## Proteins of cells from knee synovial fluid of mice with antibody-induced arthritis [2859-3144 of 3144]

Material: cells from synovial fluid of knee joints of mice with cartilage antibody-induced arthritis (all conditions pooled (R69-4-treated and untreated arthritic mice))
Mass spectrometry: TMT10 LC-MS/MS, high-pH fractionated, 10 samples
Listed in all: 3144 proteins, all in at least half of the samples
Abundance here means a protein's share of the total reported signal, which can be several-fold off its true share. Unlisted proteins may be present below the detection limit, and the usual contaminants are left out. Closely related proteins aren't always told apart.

Slc25a4 | 15 ppm
Tubb2b/Tubb2a | 15 ppm
Znfx1 | 15 ppm
Stx8 | 15 ppm
Hspg2 | 15 ppm
Idi1 | 15 ppm
Dlgap4 | 15 ppm
Sema4d | 15 ppm
Cpsf1 | 15 ppm
Gtf2f1 | 15 ppm
Arl2 | 15 ppm
Fuca2 | 15 ppm
Ndufv2 | 15 ppm
Baz1a | 15 ppm
Irgm1 | 15 ppm
Ccdc124 | 15 ppm
Dnajc2 | 15 ppm
Arhgap26 | 15 ppm
Anpep | 15 ppm
Nln | 15 ppm
Armc8 | 15 ppm
Tnfaip6 | 15 ppm
Acsl4 | 15 ppm
Atg16l1 | 15 ppm
Fip1l1 | 15 ppm
Col1a2 | 15 ppm
Rasgrp4 | 15 ppm
Serpinh1 | 15 ppm
Nedd9 | 15 ppm
Ndel1 | 15 ppm
Nagk | 15 ppm
Ppm1m | 15 ppm
Dlg1 | 14 ppm
Ccdc6 | 14 ppm
Dnajc10 | 14 ppm
Ppat | 14 ppm
Trappc12 | 14 ppm
Inpp4a | 14 ppm
Zc3h11a | 14 ppm
Snx17 | 14 ppm
Slc16a1 | 14 ppm
Hebp1 | 14 ppm
Ado | 14 ppm
Exoc4 | 14 ppm
Dtx3l | 14 ppm
Prmt5 | 14 ppm
Myo1e | 14 ppm
Szrd1 | 14 ppm
Leo1 | 14 ppm
Os9 | 14 ppm
Htatip2 | 14 ppm
Tdrd7 | 14 ppm
Milr1 | 14 ppm
Pls3 | 14 ppm
Ciao1 | 14 ppm
Larp1 | 14 ppm
Chrac1 | 14 ppm
Mospd2 | 14 ppm
Pck2 | 14 ppm
Nudt16 | 14 ppm
Safb2 | 13 ppm
Stx5 | 13 ppm
Usp25 | 13 ppm
Tmt1a | 13 ppm
Parp9 | 13 ppm
Cryl1 | 13 ppm
Xrn1 | 13 ppm
Slc25a1 | 13 ppm
Smg1 | 13 ppm
Smyd5 | 13 ppm
Utrn | 13 ppm
Mob4 | 13 ppm
Rb1 | 13 ppm
Tusc1 | 13 ppm
Suclg2 | 13 ppm
Lyar | 13 ppm
Nhp2 | 13 ppm
Slc12a9 | 13 ppm
Tbc1d8 | 13 ppm
Syngr1 | 13 ppm
Timm44 | 13 ppm
S100a1 | 13 ppm
Emc8 | 13 ppm
Nadk2 | 13 ppm
Psme4 | 13 ppm
Plrg1 | 13 ppm
Rbm27/Rbm26 | 12 ppm
Phactr2 | 12 ppm
Txnip | 12 ppm
Ndufs8 | 12 ppm
Eny2 | 12 ppm
Hdac2 | 12 ppm
Slco4c1 | 12 ppm
G6pc3 | 12 ppm
Eml3 | 12 ppm
Drg1 | 12 ppm
Dap | 12 ppm
Dmxl2/Dmxl1 | 12 ppm
Vcpip1 | 12 ppm
Q8C708 – Transmembrane protein C16orf54 homolog | 12 ppm
Cux1 | 12 ppm
Vps39 | 12 ppm
Bpnt2 | 12 ppm
Dctn4 | 12 ppm
Pym1 | 12 ppm
Ubp1 | 12 ppm
Ppp2r1b | 12 ppm
Tnks1bp1 | 12 ppm
Ubxn1 | 12 ppm
Glmp | 12 ppm
Lpcat1 | 12 ppm
Nudt7 | 11 ppm
Mtap | 11 ppm
Faf2 | 11 ppm
Q6PIU9 – Uncharacterized protein FLJ45252 homolog | 11 ppm
Brox | 11 ppm
Galnt1 | 11 ppm
Wdr48 | 11 ppm
Elovl1 | 11 ppm
Ccm2 | 11 ppm
Tigar | 11 ppm
Bnip2 | 11 ppm
Hectd3 | 11 ppm
Vrk3 | 11 ppm
Sting1 | 11 ppm
Pdzd8 | 11 ppm
Ano10 | 11 ppm
Rnf40 | 11 ppm
Pak1ip1 | 11 ppm
Ppp2r5e | 11 ppm
Jup | 11 ppm
C2cd5 | 11 ppm
Dcp1a | 11 ppm
Slc43a2 | 11 ppm
Akr7a2 | 11 ppm
Stat2 | 11 ppm
Nbas | 11 ppm
Nup160 | 11 ppm
Rgs10 | 11 ppm
Ighv1-18 | 11 ppm
Zw10 | 11 ppm
Ubqln4 | 11 ppm
Dop1b | 11 ppm
Serinc3 | 11 ppm
Gdap2 | 10 ppm
Irf5 | 10 ppm
Ash2l | 10 ppm
Trappc10 | 10 ppm
Trappc4 | 10 ppm
Ogfrl1 | 10 ppm
Tubb6 | 10 ppm
Pole3 | 10 ppm
Camk2d | 10 ppm
Adam19 | 10 ppm
Gypa | 10 ppm
Rbm33 | 10 ppm
Htt | 10 ppm
Abca13 | 9.9 ppm
Osbpl9 | 9.9 ppm
Pak1 | 9.8 ppm
Ngly1 | 9.7 ppm
Ly6g5b | 9.6 ppm
Mad1l1 | 9.6 ppm
Znf830 | 9.6 ppm
Ppp1r10 | 9.5 ppm
Clptm1l | 9.5 ppm
Slc25a13 | 9.5 ppm
Exosc8 | 9.4 ppm
Tbc1d5 | 9.4 ppm
Virma | 9.4 ppm
Tmem38b | 9.4 ppm
Cops7a | 9.3 ppm
Ranbp9 | 9.2 ppm
Ano6 | 9.2 ppm
Rbx1 | 9.2 ppm
Wfdc17 | 9.2 ppm
Nup88 | 9.1 ppm
Sel1l | 9.1 ppm
Vps52 | 9.1 ppm
Rap2a | 9 ppm
Lgals3bp | 8.9 ppm
Rprd2 | 8.8 ppm
1110059G10Rik | 8.7 ppm
Dpp7 | 8.7 ppm
Eif4ebp1 | 8.6 ppm
Arid1b | 8.6 ppm
Bach1 | 8.5 ppm
Ints1 | 8.5 ppm
Ints3 | 8.4 ppm
Ergic3 | 8.4 ppm
Rabgap1 | 8.3 ppm
Trip13 | 8.2 ppm
Lxn | 8.2 ppm
Cwf19l1 | 8.2 ppm
Synj2bp | 8.1 ppm
Ero1b | 8 ppm
Ccnk | 7.9 ppm
Ralgapa1 | 7.9 ppm
Trex1 | 7.9 ppm
Cdc40 | 7.9 ppm
Mpdu1 | 7.8 ppm
Psd4 | 7.7 ppm
Wdfy1 | 7.7 ppm
Efl1 | 7.6 ppm
Irf2bp2 | 7.6 ppm
Mideas | 7.6 ppm
Ric8a | 7.6 ppm
Chm | 7.5 ppm
Nsdhl | 7.5 ppm
Lsm5 | 7.5 ppm
Abhd17b | 7.5 ppm
Fam91a1 | 7.5 ppm
Trrap | 7.2 ppm
Nup50 | 7.2 ppm
Tcof1 | 7.2 ppm
Hectd1 | 7 ppm
Heatr5b | 6.9 ppm
Xpo6 | 6.9 ppm
Ddrgk1 | 6.9 ppm
Icam1 | 6.7 ppm
Ferry3 | 6.7 ppm
Commd7 | 6.7 ppm
Isy1 | 6.7 ppm
Tssc4 | 6.7 ppm
Tbc1d2b | 6.6 ppm
Btf3l4 | 6.6 ppm
Atg9a | 6.6 ppm
Gna15 | 6.5 ppm
Tbc1d8b | 6.4 ppm
Acat2 | 6.4 ppm
N4bp1 | 6.3 ppm
Prrc2a | 6.3 ppm
Atg5 | 6.3 ppm
Ncor1 | 6.2 ppm
Larp7 | 6.2 ppm
Lamtor4 | 6.1 ppm
Nup188 | 6 ppm
Edc3 | 6 ppm
Asph | 5.9 ppm
Vps33a | 5.9 ppm
Enpp4 | 5.9 ppm
Arpp19 | 5.8 ppm
Ppm1f | 5.8 ppm
Fli1 | 5.8 ppm
Slain2 | 5.7 ppm
Mycbp2 | 5.6 ppm
Madd | 5.2 ppm
Zyg11b | 5.2 ppm
Tmbim6 | 5 ppm
Dido1 | 5 ppm
Smpd4 | 4.9 ppm
Exosc5 | 4.9 ppm
Elmo2 | 4.9 ppm
Irf3 | 4.8 ppm
Tor3a | 4.7 ppm
Pvalb | 4.7 ppm
Man2c1 | 4.6 ppm
Rab9a | 4.6 ppm
Tubg1/Tubg2 | 4.5 ppm
Cemip2 | 4.3 ppm
Rnf149 | 4.2 ppm
Thoc1 | 4.1 ppm
Ttyh3 | 4 ppm
Snapin | 3.9 ppm
Vps33b | 3.8 ppm
Elp1 | 3.7 ppm
Ints7 | 3.7 ppm
Srpk2 | 3.7 ppm
Usp8 | 3.6 ppm
Pik3c3 | 3.5 ppm
Hsdl1 | 3.4 ppm
Inf2 | 3.4 ppm
Msh6 | 3.4 ppm
Vps51 | 3.2 ppm
Heatr6 | 3.1 ppm
HBB1 | 3 ppm
Pbrm1 | 2.9 ppm
Sts | 2.6 ppm
Abcf2 | 2.6 ppm
Nlrp12 | 2.3 ppm
Ms4a3 | 2.3 ppm
Mtx2 | 1.9 ppm
Zmynd8 | 1.7 ppm
Skic2 | 1.7 ppm
Sparcl1 | 1.5 ppm
Ifit3 | 0.59 ppm